# Homo sapiens STON2 – Stonin-2

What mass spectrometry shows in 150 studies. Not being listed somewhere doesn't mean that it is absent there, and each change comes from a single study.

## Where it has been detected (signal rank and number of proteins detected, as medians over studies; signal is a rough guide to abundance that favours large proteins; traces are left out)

* MDA-MB-415 cells	rank 460 of 4000 (1 study)
* BT-20 cells	rank 790 of 4000 (1 study)
* HCC1937 cells	rank 820 of 4100 (1 study)
* dermal fibroblasts	rank 1000 of 5900 (3 studies, 440 to 2600)
* BE(2)-C cells	rank 1300 of 7400 (1 study)
* platelets	rank 960 of 3300 (6 studies, 820 to 2100)
* blood platelets	rank 1000 of 2600 (4 studies, 790 to 1300)
* limbal epithelial stem cells	rank 1500 of 4100 (1 study)
* bronchial epithelial cells	rank 1900 of 5500 (1 study)
* HBLAK cells	rank 1400 of 2400 (1 study)
* blastocyst	rank 2100 of 5800 (1 study)
* OE33 cells	rank 1700 of 3700 (1 study)
* OECM-1 cells	rank 2400 of 6700 (1 study)
* peripheral blood mononuclear cells	rank 2400 of 6500 (2 studies, 1600 to 3100)
* urothelial cells (Homo sapiens with BK polyomavirus)	rank 2500 of 7500 (1 study)
* TEX cells	rank 2400 of 6800 (1 study)
* QH cells	rank 1800 of 3500 (1 study)
* HepAD38 cells	rank 2000 of 4400 (1 study)
* MEG-01 cells	rank 2600 of 7300 (2 studies, 1900 to 3300)
* urothelial cells	rank 2700 of 7500 (1 study)
* bronchial epithelial cells (Homo sapiens with Severe acute respiratory syndrome-related coronavirus)	rank 2400 of 5400 (1 study)
* olfactory bulb	rank 1800 of 2700 (1 study)
* SaOS-2 cells	rank 2500 of 5400 (2 studies, 1400 to 3700)
* iPSC-derived cortical neurons	rank 2300 of 4600 (1 study)
* bronchial epithelial cells (Homo sapiens with Severe acute respiratory syndrome coronavirus 2)	rank 2500 of 5400 (1 study)
* kidney organoids	rank 2300 of 4200 (1 study)
* SET-2 cells	rank 2800 of 5900 (1 study)
* N/TERT-1 keratinocytes	rank 3000 of 6900 (1 study)
* glioma stem cells	rank 3100 of 7000 (1 study)
* KYSE-270 cells	rank 3300 of 8300 (1 study)
* OVSAHO cells	rank 2600 of 5000 (1 study)
* NCI-H660 cells	rank 3600 of 9500 (1 study)
* craniopharyngioma	rank 2200 of 3600 (1 study)
* cerebral organoids	rank 3400 of 7800 (1 study)
* articular chondrocytes	rank 3300 of 7200 (1 study)
* SH-SY5Y cells	rank 3300 of 7000 (3 studies, 1200 to 4600)
* iPSC-derived retinal pigment epithelium	rank 3500 of 7600 (1 study)
* T-ALL cells	rank 3500 of 7500 (1 study)
* HEL92.1.7 cells	rank 3100 of 5800 (1 study)
* HCT116 cells	rank 3500 of 7300 (2 studies, 1600 to 5300)
* epidermis of skin equivalent	rank 2500 of 3700 (1 study)
* MM.1S cells	rank 3400 of 6800 (3 studies, 3300 to 4600)
* HBEC3-KT cells	rank 2800 of 4600 (1 study)
* kidney	rank 2800 of 4500 (1 study)
* hippocampus	rank 3000 of 5000 (2 studies)
* KURAMOCHI cells	rank 3000 of 5100 (1 study)
* kidney tubulointerstitium	rank 3500 of 6800 (1 study)
* K562 cells	rank 3600 of 7100 (13 studies, middle half 3100 to 4100)
* neural progenitor cells	rank 3300 of 5700 (1 study)
* induced neurons	rank 3800 of 7600 (3 studies, 2300 to 4500)
* lung	rank 3800 of 7800 (2 studies, 1900 to 5700)
* NCI-H929 cells	rank 4000 of 8500 (1 study)
* organotypic epidermis	rank 3600 of 6700 (1 study)
* glioblastoma cells	rank 4200 of 8700 (2 studies, 4000 to 4300)
* induced pluripotent stem cells	rank 4100 of 8000 (7 studies, 2500 to 5600)
* hESC-derived organoids	rank 4000 of 7200 (1 study)
* retinal pigment epithelium	rank 4000 of 7100 (1 study)
* iPSC-derived midbrain progenitor cells	rank 3900 of 6700 (1 study)
* 1321N1 cells	rank 5000 of 11000 (1 study)
* perirhinal cortex	rank 3400 of 4900 (1 study)
* LGG275 astrocytoma cells	rank 3500 of 5300 (1 study)
* JJN-3 cells	rank 4500 of 8400 (1 study)
* anterior lens capsule	rank 3600 of 5500 (1 study)
* MAST109 cells	rank 4600 of 8700 (1 study)
* COR-L24 cells	rank 4500 of 8500 (1 study)
* breast	rank 4200 of 7300 (1 study)
* CA1 region of hippocampus	rank 3600 of 5300 (1 study)
* BT-549 cells	rank 4300 of 7500 (1 study)
* UT-7 cells	rank 3800 of 5900 (1 study)
* embryonic stem cells	rank 4700 of 9000 (3 studies, 3600 to 4800)
* HEK293T cells	rank 4100 of 6800 (2 studies, 3800 to 4400)
* cervical squamous cell carcinoma cells	rank 4000 of 6300 (1 study)
* brain	rank 4000 of 6300 (1 study)
* iPSC-derived neurons	rank 4400 of 7500 (4 studies, 4200 to 5100)
* GSC456 glioblastoma stem cells	rank 4300 of 7000 (1 study)
* renal proximal tubular epithelial cells	rank 4500 of 7500 (1 study)
* renal proximal tubular epithelial cells (Homo sapiens with BK polyomavirus)	rank 4600 of 7500 (1 study)
* A-498 cells	rank 4600 of 7400 (1 study)
* Mast97 cells	rank 5100 of 8700 (1 study)
* embryoid bodies	rank 5400 of 9500 (1 study)
* ovarian tumor	rank 4800 of 7300 (1 study)
* NALM-6 cells	rank 5100 of 8100 (1 study)
* trophectoderm-like cells	rank 5300 of 8600 (1 study)
* iPSC-derived neural cells	rank 5200 of 8300 (1 study)
* endothelial colony forming cells	rank 5300 of 8300 (1 study)
* foreskin fibroblasts	rank 5500 of 9000 (1 study)
* skin organoid epidermis	rank 4900 of 7100 (1 study)
* KCNR cells	rank 5600 of 8700 (1 study)
* head and neck squamous cell carcinoma tumor	rank 5800 of 9200 (1 study)
* NCI-H1975 cells	rank 5400 of 7900 (1 study)
* prefrontal cortex	rank 5800 of 8500 (1 study)
* iPSC-derived cardiomyocytes	rank 6600 of 11000 (1 study)
* iPSC-derived macrophages	rank 6100 of 9100 (1 study)
* iPSC-derived dopaminergic neurons	rank 6000 of 8800 (1 study)
* SK-MEL-28 cells	rank 7100 of 11000 (1 study)

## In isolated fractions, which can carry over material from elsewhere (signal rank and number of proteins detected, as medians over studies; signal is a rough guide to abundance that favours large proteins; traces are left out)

* LNCaP cells, extracellular vesicles	rank 860 of 3800 (1 study)
* angular gyrus, sarkosyl-insoluble fraction	rank 2000 of 7500 (1 study)

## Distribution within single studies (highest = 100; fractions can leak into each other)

* upper aerodigestive tract cancer cell lines 100, esophagus cancer cell lines 64, ovary cancer cell lines 47, urinary tract cancer cells 38, down to thyroid cancer cells 11
* CAL-51 cells 100, BT-20 cells 80, MDA-MB-157 cells 69, HCC1419 cells 58, down to T47D cells 36
* HCC1599 cells 100, SUM185PE cells 75, MDA-MB-453 cells 67, BT-549 cells 51, down to MDA-MB-468 cells 37
* embryoid bodies 100, embryonic stem cells 81, foreskin fibroblasts 38
* embryoid bodies 100, embryonic stem cells 68, foreskin fibroblasts 46
* SET-2 cells 100, HEL92.1.7 cells 74, UT-7 cells 45, ME-1 cells 27, down to SKM-1 cells 15
* BE-13 cells 100, PEER cells 59, MOLT-3 cells 52, A3 cells 51, down to CCRF-HSB-2 cells 16
* PEER cells 100, Jurkat cells 53, MOLT-4 cells 52, COG-LL-394h cells 38, down to 697 cells 12
* KYSE-270 cells 100, COR-L24 cells 57, SU.86.86 cells 2
* K562 cells 100, NCI-H1975 cells 37, Jurkat cells 23
* MOLM-16 cells 100, K562 cells 58, NOMO-1 cells 34

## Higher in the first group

* ITM2B knockdown vs control, in migrasomes purified from human 786-O renal carcinoma cells: 2x (n=3)
* bleomycin (60 ug/mL, 72 h) vs DMSO control, in human A549 lung adenocarcinoma cells: 2.6x (n=5)
* embryoid body differentiation vs undifferentiated stem cells, in embryoid bodies differentiated from human HS980 embryonic stem cells vs human HS980 embryonic stem cells: 1.4x (n=3)
* TGFB1 (10 ng/mL, 48 h) vs untreated, in human HCCLM3 hepatocellular carcinoma cells: 2.9x (n=3)
* doxycycline-induced SPG7 E409Q vs uninduced (DMSO), in human HEK cells with inducible His-tagged SPG7: 1.7x (n=5)
* 14 days on 3D PDMS scaffolds vs day 0, in CD34-positive hematopoietic stem cells from mobilized peripheral blood of healthy donors, expanded in vitro: 1.6x (n=4)
* day 12 vs day 0 of neuronal differentiation, in H9 human embryonic stem cells differentiating into induced neurons by NGN2 induction: 1.4x (n=2)
* ATG12 knockout vs wild type, in day-12 induced neurons derived from human H9 embryonic stem cells: 1.5x (n=3)
* iPSC 201B7 vs parental dermal fibroblasts, in human induced pluripotent stem cells 201B7 vs human dermal fibroblasts HDF1388 in culture: quantified only in iPSC (n=3)
* day 17 of differentiation vs day 0, in human induced pluripotent stem cells differentiated into keratinocytes in culture: 3.9x (n=5)
* passage 0 vs day 17 of differentiation, in human induced pluripotent stem cells differentiated into keratinocytes in culture: 2.7x (n=5)
* day 5 vs day 0 of doxycycline-induced NGN3 differentiation, in human NGN3-inducible iPSC-derived neurons (NGN3m line) differentiated in culture: quantified only in Day 5 (n=3)
* day 5 vs day 3 of doxycycline-induced NGN3 differentiation, in human NGN3-inducible iPSC-derived neurons (NGN3m line) differentiated in culture: quantified only in Day 5 (n=3)
* day 11 of differentiation vs day 0 iPSCs, in human Ff-I01 iPSCs differentiated into hepatocyte-like cells in 2D culture: 4.1x (n=3)
* day 13 of differentiation vs day 0 iPSCs, in human Ff-I01 iPSCs differentiated into hepatocyte-like cells in 2D culture: 6.7x (n=3)
* day 17 of differentiation vs day 0 iPSCs, in human Ff-I01 iPSCs differentiated into hepatocyte-like cells in 2D culture: 5.6x (n=2)
* day 21 of differentiation vs day 0 iPSCs, in human Ff-I01 iPSCs differentiated into hepatocyte-like cells in 2D culture: 2.1x (n=3)
* imatinib-resistant ImR vs parental K562, both drug-free, in human K562 chronic myeloid leukemia cells and their imatinib-resistant derivative ImR: 1.5x (n=4)
* 10-fold excess cysteine vs complete medium (24 h), in human K562 cells: 1.5x (n=4)
* differentiation day 1 (24 h) vs proliferating myoblasts (day -1), in immortalized human KM155C25 skeletal muscle satellite cells: 1.4x (n=3)
* differentiation day 2 (48 h) vs proliferating myoblasts (day -1), in immortalized human KM155C25 skeletal muscle satellite cells: 1.6x (n=3)
* differentiation day 3 (72 h) vs proliferating myoblasts (day -1), in immortalized human KM155C25 skeletal muscle satellite cells: 1.6x (n=3)
* differentiation day 4 (96 h) vs proliferating myoblasts (day -1), in immortalized human KM155C25 skeletal muscle satellite cells: 1.6x (n=3)
* day 15 of differentiation vs day 0, wild type, in human LUHMES cells differentiated towards neurons in culture: 4.7x (n=3)
* squamous cell carcinoma vs adenocarcinoma, in early-stage non-small cell lung cancer tumours: 1.5x (n=32)
* cisplatin-resistant vs cisplatin-sensitive, in human MDA-MB-231 triple-negative breast cancer cells: 6.2x (n=3)
* cisplatin-resistant vs cisplatin-sensitive, in human MDA-MB-231 triple-negative breast cancer cells: 3.5x (n=3)
* MEK inhibitor (72 h) vs DMSO, in human high-grade serous ovarian cancer cells: 4.8x (n=3)
* day 3 vs day 0 of neuronal induction, 2D culture, in human ReNcell neural stem cells differentiated into neurons: 2x (n=2)
* day 8 vs day 0 of neuronal induction, 2D culture, in human ReNcell neural stem cells differentiated into neurons: 2.5x (n=2)
* day 18 vs day 0 of neuronal induction, 2D culture, in human ReNcell neural stem cells differentiated into neurons: 1.7x (n=2)
* day 3 vs day 0 of neuronal induction, 3D culture, in human ReNcell neural stem cells differentiated into neurons: 2.1x (n=2); this study has 2 more such comparisons
* SW620 vs SW480 cells, in human SW620 colorectal adenocarcinoma cells vs human SW480 colorectal adenocarcinoma cells: 1.4x (n=3)
* semantic dementia vs non-demented controls, in laser-microdissected grey matter of temporal cortex from human post-mortem brain: 1.8x (n=22)
* temozolomide for 6 days vs untreated, in human U251 glioblastoma cells under continuous temozolomide treatment: 1.7x (n=5)
* temozolomide for 10 days vs untreated, in human U251 glioblastoma cells under continuous temozolomide treatment: 1.5x (n=5)
* temozolomide for 21 days vs untreated, in human U251 glioblastoma cells under continuous temozolomide treatment: 1.7x (n=5)

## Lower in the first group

* 22Rv1 prostate cancer cells vs benign RWPE-1 cells, both in MEM, in human 22Rv1 prostate cancer cells vs human RWPE-1 benign prostate epithelial cells: quantified only in RWPE-1 MEM (n=3)
* triple-negative breast tumor vs matched adjacent non-tumor tissue, in surgically resected breast tissue from patients with triple-negative breast cancer: 2x (n=9)
* SARS-CoV infection vs mock, both vehicle-treated, in primary normal human bronchial epithelial cells (NHBE) grown in culture: 1.5x (n=6)
* SARS-CoV-2 infection vs mock, both vehicle-treated, in primary normal human bronchial epithelial cells (NHBE) grown in culture: 1.7x (n=6)
* late basophilic stage vs proerythroblast/early basophilic stage, in FACS-sorted erythroid cells from in vitro differentiation of human CD34+ hematopoietic stem and progenitor cells: 1.7x (n=4)
* gefitinib-resistant HCC827/GR vs parental HCC827, in human HCC827 lung adenocarcinoma cells: 2.6x (n=3)
* chronic heat stress 39 °C for 1 day vs 37 °C, Hsp90α knockout, in human HEK293T cells: 1.9x (n=3)
* chronic heat stress 39 °C for 4 days vs 37 °C, Hsp90α knockout, in human HEK293T cells: 3.9x (n=3)
* chronic heat stress 39 °C for 1 day vs 37 °C, Hsp90β knockout, in human HEK293T cells: 1.8x (n=3)
* abasic-modified miR-34a vs negative control siRNA, in human HEK293T cells: 1.3x (n=5)
* day 1 vs day 0 of neuronal differentiation, in H9 human embryonic stem cells differentiating into induced neurons by NGN2 induction: 1.5x (n=2)
* day 2 vs day 0 of neuronal differentiation, in H9 human embryonic stem cells differentiating into induced neurons by NGN2 induction: 1.5x (n=2)
* day 3 of neuronal differentiation vs undifferentiated iPSCs, in human KOLF2.1J iPSCs differentiated into neurons in culture: 1.5x (n=5)
* ATP6V1E1 knockdown vs non-targeting control, in lysosomes isolated by Lyso-IP from human K562 CRISPRi cells (total lysosomal extract): 2.1x (n=3)
* LNCaP prostate cancer cells vs benign RWPE-1 cells, both in MEM, in human LNCaP prostate cancer cells vs human RWPE-1 benign prostate epithelial cells: 6x (n=3)
* tamoxifen-resistant (TAMR) vs parental, both serum-starved and unstimulated, in human MCF7 breast cancer cells: 2.2x (n=3)
* wheldone (1 µM, 24 h) vs DMSO, in human OVCAR3 ovarian cancer cells: 1.7x (n=3)
* retinoic acid in 10% FBS for 6 days vs undifferentiated, in human SH-SY5Y neuroblastoma cells: 1.7x (n=3)
* retinoic acid then retinoic acid plus TPA in 10% FBS for 6 days vs undifferentiated, in human SH-SY5Y neuroblastoma cells: 1.8x (n=3)
* retinoic acid in 3% FBS for 6 days vs undifferentiated, in human SH-SY5Y neuroblastoma cells: 1.8x (n=3)

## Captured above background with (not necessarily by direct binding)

* anti-G9a pull-down vs control IgG pull-down, in immunoprecipitates from human induced pluripotent stem cells: quantified only in G9a IP (n=3, technical repeats)
* anti-BOLL pull-down vs IgG control pull-down, in immunoprecipitates from oocyte-like cells differentiated from human H9 embryonic stem cells with BMP4 and BOLL overexpression: 4.5x (n=2)
* Flag-VHL pull-down vs control pull-down, in anti-FLAG pull-downs from human RCC4 cells: quantified only in Flag-VHL (n=3)

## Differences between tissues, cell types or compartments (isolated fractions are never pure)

* foreskin fibroblasts vs H9 embryonic stem cells, in Homo sapiens: 2.1x lower (n=3)

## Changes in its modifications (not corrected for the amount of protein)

* S287 phosphorylation (Q8WXE9): 10% serum (10 min) vs untreated, in human ML-1 cells: 2.6x lower (n=4)
* S296 phosphorylation (Q8WXE9): 10% serum (10 min) vs untreated, in human DLD-1 cells: 1.9x lower (n=4)
* S296 phosphorylation (Q8WXE9): 10% serum (10 min) vs untreated, in human ML-1 cells: 58x lower (n=4)
* S302 phosphorylation (Q8WXE9): hypertonic shock for 5 min vs untreated control, in human WTC11 induced pluripotent stem cells in pluripotency medium: 5.9x higher (n=4)
* S326 phosphorylation (Q8WXE9): CRP-XL (10 µg/ml, 5 min) vs resting, in washed blood platelets from healthy adult volunteers: 4.5x higher (n=5)
* S342 phosphorylation (Q8WXE9): CRP-XL (10 µg/ml, 5 min) vs resting, in washed blood platelets from healthy adult volunteers: 2.1x higher (n=5)
* S346 phosphorylation (Q8WXE9): CRP-XL (10 µg/ml, 5 min) vs resting, in washed blood platelets from healthy adult volunteers: 1.8x higher (n=5)
* S358 phosphorylation (Q8WXE9): CRP-XL (10 µg/ml, 5 min) vs resting, in washed blood platelets from healthy adult volunteers: 1.5x higher (n=5)
* S358 phosphorylation (Q8WXE9): 10% serum (10 min) vs untreated, in human BT-474 cells: 2x lower (n=4)
* S746 phosphorylation (Q8WXE9): CRP-XL (10 µg/ml, 5 min) vs resting, in washed blood platelets from healthy adult volunteers: 7.8x higher (n=5)
* S762 phosphorylation (Q8WXE9): 10% serum (10 min) vs untreated, in human HaCaT cells: 1.7x higher (n=4)